serine/arginine-rich splicing factor 3 isoform X3 (srsf3) in Xenopus tropicalis

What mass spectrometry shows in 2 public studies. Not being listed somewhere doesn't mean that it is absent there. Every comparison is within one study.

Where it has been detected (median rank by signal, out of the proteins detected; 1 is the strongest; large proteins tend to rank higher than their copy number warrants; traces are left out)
• toe tip; no. 860 of 2300 (1 study)
• toe tip with claw; no. 960 of 2100 (1 study)
• back skin; no. 1100 of 2100 (1 study)
• embryo; no. 1300 of 1900 (1 study)